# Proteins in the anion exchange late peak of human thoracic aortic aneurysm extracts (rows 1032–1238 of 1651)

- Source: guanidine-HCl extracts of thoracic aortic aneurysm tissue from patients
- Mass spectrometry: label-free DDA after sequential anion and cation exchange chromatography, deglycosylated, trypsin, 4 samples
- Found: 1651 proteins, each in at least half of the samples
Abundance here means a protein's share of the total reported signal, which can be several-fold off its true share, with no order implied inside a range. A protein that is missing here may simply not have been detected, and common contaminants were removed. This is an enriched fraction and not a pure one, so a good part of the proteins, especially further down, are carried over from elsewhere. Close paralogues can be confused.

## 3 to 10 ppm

| Gene | Protein name | Usual location |
| --- | --- | --- |
| ACP1 | Low molecular weight phosphotyrosine protein phosphatase | cytoplasm |
| ADAMTSL1 | ADAMTS-like protein 1 | secreted and extracellular space |
| ADAMTSL3 | ADAMTS-like protein 3 | secreted and extracellular space |
| ADD3 | Gamma-adducin | cytoplasm and cytoskeleton |
| ADPRS | ADP-ribosylhydrolase ARH3 | nucleus and cytoplasm |
| ALDH1L1 | Cytosolic 10-formyltetrahydrofolate dehydrogenase | cytoplasm and cytosol |
| ALDH3A2 | Aldehyde dehydrogenase family 3 member A2 | microsome membrane and endoplasmic reticulum |
| ALDH6A1 | Methylmalonate-semialdehyde/malonate-semialdehyde dehydrogenase [acylating], mitochondrial | mitochondrion |
| ANP32B | Acidic leucine-rich nuclear phosphoprotein 32 family member B | nucleus and cytoplasm |
| ANP32E | Acidic leucine-rich nuclear phosphoprotein 32 family member E | cytoplasm and nucleus |
| AP2S1 | AP-2 complex subunit sigma | cell membrane and membrane |
| AP3B1 | AP-3 complex subunit beta-1 | cytoplasmic vesicle and clathrin-coated vesicle membrane |
| APOOL | MICOS complex subunit MIC27 | mitochondrion |
| APRT | Adenine phosphoribosyltransferase | cytoplasm |
| ARHGEF17 | Rho guanine nucleotide exchange factor 17 |  |
| ARIH1 | E3 ubiquitin-protein ligase ARIH1 | cytoplasm and nucleus |
| ATP1A1 | Sodium/potassium-transporting ATPase subunit alpha-1 | cell membrane and basolateral cell membrane |
| ATP1B3 | Sodium/potassium-transporting ATPase subunit beta-3 | apical cell membrane and basolateral cell membrane |
| ATP6V1A | V-type proton ATPase catalytic subunit A | cytoplasm and cytosol |
| BAG3 | BAG family molecular chaperone regulator 3 | nucleus and cytoplasm |
| C11orf54 | Ester hydrolase C11orf54 | nucleus and cytoplasm |
| C1QBP | Complement component 1 Q subcomponent-binding protein, mitochondrial | mitochondrion and nucleus |
| CAB39 | Calcium-binding protein 39 | cytoplasm |
| CCDC80 | Coiled-coil domain-containing protein 80 | secreted and extracellular space |
| CFAP58 | Cilia- and flagella-associated protein 58 | cell projection and cilium |
| CMBL | Carboxymethylenebutenolidase homolog | cytoplasm and cytosol |
| CNTN1 | Contactin-1 | cell membrane |
| COBL | Protein cordon-bleu | cell membrane and cytoplasm |
| COL16A1 | Collagen alpha-1(XVI) chain | secreted and extracellular space |
| COMT | Catechol O-methyltransferase | cytoplasm and cell membrane |
| COPS2 | COP9 signalosome complex subunit 2 | cytoplasm and nucleus |
| COPS4 | COP9 signalosome complex subunit 4 | cytoplasm and nucleus |
| COPS6 | COP9 signalosome complex subunit 6 | nucleus and cytoplasm |
| COX4I1 | Cytochrome c oxidase subunit 4 isoform 1, mitochondrial | mitochondrion |
| CRYL1 | Lambda-crystallin homolog | cytoplasm |
| CS | Citrate synthase, mitochondrial | mitochondrion |
| CTSG | Cathepsin G | cell membrane and cytoplasmic granule |
| CYB5A | Cytochrome b5 | endoplasmic reticulum and microsome membrane |
| CYB5R1 | NADH-cytochrome b5 reductase 1 | membrane |
| CYC1 | Cytochrome c1, heme protein, mitochondrial | mitochondrion |
| CYCS | Cytochrome c | mitochondrion |
| CYFIP1 | Cytoplasmic FMR1-interacting protein 1 | cytoplasm and perinuclear region |
| DDB1 | DNA damage-binding protein 1 | cytoplasm and nucleus |
| DDX17 | Probable ATP-dependent RNA helicase DDX17 | nucleus and nucleolus |
| DDX3X/DDX3Y | ATP-dependent RNA helicase DDX3X | cell membrane and nucleus |
| DLAT | Dihydrolipoyllysine-residue acetyltransferase component of pyruvate dehydrogenase complex, mitochondrial | mitochondrion |
| DNAJA2 | DnaJ homolog subfamily A member 2 | membrane |
| DNM2 | Dynamin-2 | cytoplasm and cytoskeleton |
| DYNC1H1 | Cytoplasmic dynein 1 heavy chain 1 | cytoplasm and cytoskeleton |
| DYNC1LI2 | Cytoplasmic dynein 1 light intermediate chain 2 | cytoplasm and cytoskeleton |
| ECHS1 | Enoyl-CoA hydratase, mitochondrial | mitochondrion |
| EHBP1L1 | EH domain-binding protein 1-like protein 1 | endosome |
| EIF3I | Eukaryotic translation initiation factor 3 subunit I | cytoplasm |
| EIF4E | Eukaryotic translation initiation factor 4E | cytoplasm and p-body |
| ELOB | Elongin-B | nucleus |
| ELOC | Elongin-C | nucleus |
| EML1 | Echinoderm microtubule-associated protein-like 1 | cytoplasm and perinuclear region |
| ENDOD1 | Endonuclease domain-containing 1 protein | secreted |
| EPB41 | Protein 4.1 | cytoplasm and cytoskeleton |
| EPB41L1 | Band 4.1-like protein 1 | cytoplasm and cytoskeleton |
| ETF1 | Eukaryotic peptide chain release factor subunit 1 | cytoplasm |
| ETFA | Electron transfer flavoprotein subunit alpha, mitochondrial | mitochondrion |
| ETFB | Electron transfer flavoprotein subunit beta | mitochondrion |
| FABP5 | Fatty acid-binding protein 5 | cytoplasm and nucleus |
| FAH | Fumarylacetoacetase |  |
| FHL5 | Four and a half LIM domains protein 5 | nucleus |
| FLOT2 | Flotillin-2 | cell membrane and membrane |
| GASK1B | Golgi-associated kinase 1B | Golgi |
| GBP1 | Guanylate-binding protein 1 | cytoplasmic vesicle membrane and Golgi |
| GFPT1 | Glutamine--fructose-6-phosphate aminotransferase [isomerizing] 1 |  |
| GMDS | GDP-mannose 4,6 dehydratase |  |
| GMFB | Glia maturation factor beta |  |
| GNB4 | Guanine nucleotide-binding protein subunit beta-4 |  |
| GOT1 | Aspartate aminotransferase, cytoplasmic | cytoplasm |
| GPD1L | Glycerol-3-phosphate dehydrogenase 1-like protein | cytoplasm |
| GPS1 | COP9 signalosome complex subunit 1 | cytoplasm and nucleus |
| GRN | Progranulin | secreted and lysosome |
| H1-10 | Histone H1.10 | nucleus and chromosome |
| H2BC3/H2BC21/H2BC17/… | Histone H2B type 1-B | nucleus and chromosome |
| HARS1 | Histidine--tRNA ligase, cytoplasmic | cytoplasm |
| HGF | Hepatocyte growth factor |  |
| HGS | Hepatocyte growth factor-regulated tyrosine kinase substrate | cytoplasm and early endosome membrane |
| HIBCH | 3-hydroxyisobutyryl-CoA hydrolase, mitochondrial | mitochondrion |
| HIP1 | Huntingtin-interacting protein 1 | cytoplasm and nucleus |
| HLA-C | HLA class I histocompatibility antigen, C alpha chain | cell membrane and endoplasmic reticulum |
| HLA-DRB1 | HLA class II histocompatibility antigen, DRB1 beta chain | cell membrane and endoplasmic reticulum |
| HNMT | Histamine N-methyltransferase | cytoplasm |
| HP1BP3 | Heterochromatin protein 1-binding protein 3 | nucleus and chromosome |
| HPRT1 | Hypoxanthine-guanine phosphoribosyltransferase | cytoplasm |
| IDH3A | Isocitrate dehydrogenase [NAD] subunit alpha, mitochondrial | mitochondrion |
| IGHV3-43D/IGHV3-9 | Immunoglobulin heavy variable 3-43D | secreted and cell membrane |
| IGHV3-49 | Immunoglobulin heavy variable 3-49 | secreted and cell membrane |
| IGKV1-8/IGKV1-9/IGKV1-27 | Immunoglobulin kappa variable 1-8 | secreted and cell membrane |
| IGLV3-21 | Immunoglobulin lambda variable 3-21 | secreted and cell membrane |
| IMPACT | Protein IMPACT | cytoplasm |
| INF2 | Inverted formin-2 | cytoplasm and perinuclear region |
| ITGA11 | Integrin alpha-11 | membrane |
| ITGA3 | Integrin alpha-3 | cell membrane and cell projection |
| ITGA5 | Integrin alpha-5 | cell membrane and cell junction |
| ITGB3 | Integrin beta-3 | cell membrane and cell projection |
| KARS1 | Lysine--tRNA ligase | cytoplasm and cytosol |
| KHDRBS1 | KH domain-containing, RNA-binding, signal transduction-associated protein 1 | nucleus and cytoplasm |
| KRT7 | Keratin, type II cytoskeletal 7 | cytoplasm |
| LAMP2 | Lysosome-associated membrane glycoprotein 2 | lysosome and endosome membrane |
| LMO7 | LIM domain only protein 7 |  |
| LOXL1 | Lysyl oxidase homolog 1 | secreted and extracellular space |
| M6PR | Cation-dependent mannose-6-phosphate receptor | lysosome |
| MAN1A1 | Mannosyl-oligosaccharide 1,2-alpha-mannosidase IA | Golgi |
| MAOA | Amine oxidase [flavin-containing] A | mitochondrion |
| MAP2K1 | Dual specificity mitogen-activated protein kinase kinase 1 | cytoplasm and cytoskeleton |
| MAPK3 | Mitogen-activated protein kinase 3 | cytoplasm and nucleus |
| ME1 | NADP-dependent malic enzyme | cytoplasm |
| MROH2A | Maestro heat-like repeat-containing protein family member 2A |  |
| MSRB3 | Methionine-R-sulfoxide reductase B3 | endoplasmic reticulum and mitochondrion |
| MST1 | Hepatocyte growth factor-like protein | secreted |
| MYADM | Myeloid-associated differentiation marker | membrane |
| NANS | N-acetylneuraminate-9-phosphate synthase |  |
| NAPG | Gamma-soluble NSF attachment protein | membrane and Golgi |
| NAXD | ATP-dependent (S)-NAD(P)H-hydrate dehydratase | mitochondrion |
| NAXE | NAD(P)H-hydrate epimerase | mitochondrion and secreted |
| NCK1 | SH2/SH3 adapter protein NCK1 | cytoplasm and endoplasmic reticulum |
| NDUFA8 | NADH dehydrogenase [ubiquinone] 1 alpha subcomplex subunit 8 | mitochondrion |
| NHLRC2 | NHL repeat-containing protein 2 | cytoplasm and cytosol |
| NME1 | Nucleoside diphosphate kinase A | cytoplasm and nucleus |
| NRBP1 | Nuclear receptor-binding protein | cytoplasm and cell cortex |
| NSF | Vesicle-fusing ATPase | cytoplasm |
| NUDC | Nuclear migration protein nudC | cytoplasm and cytoskeleton |
| O00370 | LINE-1 retrotransposable element ORF2 protein |  |
| OSTF1 | Osteoclast-stimulating factor 1 | cytoplasm |
| OXR1 | Oxidation resistance protein 1 | mitochondrion |
| OXSR1 | Serine/threonine-protein kinase OSR1 | cytoplasm |
| PACSIN3 | Protein kinase C and casein kinase substrate in neurons protein 3 | cytoplasm and cell membrane |
| PBXIP1 | Pre-B-cell leukemia transcription factor-interacting protein 1 | cytoplasm and cytoskeleton |
| PCBP2 | Poly(rC)-binding protein 2 | nucleus and cytoplasm |
| PDCD6 | Programmed cell death protein 6 | endoplasmic reticulum and cytoplasmic vesicle |
| PDHA1 | Pyruvate dehydrogenase E1 component subunit alpha, somatic form, mitochondrial | mitochondrion |
| PGLS | 6-phosphogluconolactonase | cytoplasm |
| PICALM | Phosphatidylinositol-binding clathrin assembly protein | cell membrane and membrane |
| PID1 | PTB-containing, cubilin and LRP1-interacting protein | cytoplasm |
| PODN | Podocan | secreted and extracellular space |
| PPP3CA/PPP3CB/PPP3CC | Protein phosphatase 3 catalytic subunit alpha | cytoplasm and cell membrane |
| PPT1 | Palmitoyl-protein thioesterase 1 | lysosome and secreted |
| PRKRA | Interferon-inducible double-stranded RNA-dependent protein kinase activator A | cytoplasm and perinuclear region |
| PSIP1 | PC4 and SFRS1-interacting protein | nucleus |
| PSMB6 | Proteasome subunit beta type-6 | cytoplasm and nucleus |
| PSMB8 | Proteasome subunit beta type-8 | cytoplasm and nucleus |
| PSMC2 | 26S proteasome regulatory subunit 7 | cytoplasm |
| PSMC4 | 26S proteasome regulatory subunit 6B | cytoplasm and nucleus |
| PSMD11 | 26S proteasome non-ATPase regulatory subunit 11 | nucleus and cytoplasm |
| PSMD12 | 26S proteasome non-ATPase regulatory subunit 12 |  |
| RAB5B | Ras-related protein Rab-5B | cell membrane and early endosome membrane |
| RABGAP1 | Rab GTPase-activating protein 1 | cytoplasm and cytosol |
| RANBP1 | Ran-specific GTPase-activating protein |  |
| RBP1 | Retinol-binding protein 1 | cytoplasm and lipid droplet |
| RILPL1 | RILP-like protein 1 | cytoplasm and cytosol |
| RNASE3 | Eosinophil cationic protein | secreted |
| ROCK1 | Rho-associated protein kinase 1 | cytoplasm and cytoskeleton |
| RPL10 | Large ribosomal subunit protein uL16 | cytoplasm |
| RPL24 | Large ribosomal subunit protein eL24 | cytoplasm |
| RPL26/RPL26L1 | Large ribosomal subunit protein uL24 | cytoplasm |
| RPL37A | Large ribosomal subunit protein eL43 | cytoplasm |
| RPL5 | Large ribosomal subunit protein uL18 | cytoplasm and nucleus |
| RPL7 | Large ribosomal subunit protein uL30 | cytoplasm |
| RPL8 | Large ribosomal subunit protein uL2 | cytoplasm |
| RPN1 | Dolichyl-diphosphooligosaccharide--protein glycosyltransferase subunit 1 | endoplasmic reticulum and melanosome |
| RPS10/RPS10P5 | Small ribosomal subunit protein eS10 | cytoplasm and nucleus |
| RPS13 | Small ribosomal subunit protein uS15 | cytoplasm and nucleus |
| RPS24 | Small ribosomal subunit protein eS24 | cytoplasm and nucleus |
| SDHA | Succinate dehydrogenase [ubiquinone] flavoprotein subunit, mitochondrial | mitochondrion |
| SEC13 | Protein SEC13 homolog | cytoplasmic vesicle and copii-coated vesicle membrane |
| SERPINE1 | Plasminogen activator inhibitor 1 | secreted |
| SF3A1 | Splicing factor 3A subunit 1 | nucleus |
| SF3B2 | Splicing factor 3B subunit 2 | nucleus |
| SGCB | Beta-sarcoglycan | cell membrane and sarcolemma |
| SH3PXD2B | SH3 and PX domain-containing protein 2B | cytoplasm and cell projection |
| SLC25A1 | Tricarboxylate transport protein, mitochondrial | mitochondrion |
| SLIT2 | Slit homolog 2 protein | secreted |
| SMOC2 | SPARC-related modular calcium-binding protein 2 | secreted and extracellular space |
| SNRPB/SNRPN | Small nuclear ribonucleoprotein-associated proteins B and B' | cytoplasm and cytosol |
| SORT1 | Sortilin | Golgi and endosome membrane |
| SPAG9 | C-Jun-amino-terminal kinase-interacting protein 4 | cytoplasm and perinuclear region |
| SPP2 | Secreted phosphoprotein 24 | secreted |
| SRI | Sorcin | cytoplasm and sarcoplasmic reticulum membrane |
| SRP14 | Signal recognition particle 14 kDa protein | cytoplasm |
| SSH3 | Protein phosphatase Slingshot homolog 3 | cytoplasm and cytoskeleton |
| STAT6 | Signal transducer and activator of transcription 6 | cytoplasm and nucleus |
| STK24/STK26/STK25 | Serine/threonine-protein kinase 24 | cytoplasm and nucleus |
| STK38L | Serine/threonine-protein kinase 38-like | cytoplasm and cytoskeleton |
| SUCLG1 | Succinate--CoA ligase [ADP/GDP-forming] subunit alpha, mitochondrial | mitochondrion |
| SUSD2 | Sushi domain-containing protein 2 | cell membrane |
| SVEP1 | Sushi, von Willebrand factor type A, EGF and pentraxin domain-containing protein 1 | secreted and nucleus |
| TARDBP | TAR DNA-binding protein 43 | nucleus and cytoplasm |
| TGFB1 | Transforming growth factor beta-1 proprotein | secreted and extracellular space |
| THBD | Thrombomodulin | membrane |
| TMED10 | Transmembrane emp24 domain-containing protein 10 | endoplasmic reticulum and Golgi |
| TMOD1 | Tropomodulin-1 | cytoplasm and cytoskeleton |
| TNPO1 | Transportin-1 | cytoplasm and nucleus |
| TOR1AIP1 | Torsin-1A-interacting protein 1 | nucleus |
| TPR | Nucleoprotein TPR | nucleus and nuclear pore complex |
| TPSAB1/TPSB2 | Tryptase alpha/beta-1 | secreted |
| TWF1 | Twinfilin-1 | cytoplasm and cytoskeleton |
| TXNDC17 | Thioredoxin domain-containing protein 17 | cytoplasm |
| UPF1 | Regulator of nonsense transcripts 1 | cytoplasm and p-body |
| VAMP3 | Vesicle-associated membrane protein 3 | early endosome membrane and recycling endosome membrane |
| VARS1 | Valine--tRNA ligase |  |
| VPS4B | Vacuolar protein sorting-associated protein 4B | late endosome membrane |
| VWA5A | von Willebrand factor A domain-containing protein 5A |  |